# coiled-coil-helix-coiled-coil-helix domain-containing protein 2 (XP_003124496.1), Sus scrofa

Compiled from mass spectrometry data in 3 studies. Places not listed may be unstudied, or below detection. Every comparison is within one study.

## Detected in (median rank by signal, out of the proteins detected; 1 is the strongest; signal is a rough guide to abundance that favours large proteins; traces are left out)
- heart [no. 840 of 1700 (1 study)]
- skeletal muscle [no. 1400 of 2100 (1 study)]
- muscle satellite cells [no. 1600 of 2700 (1 study)]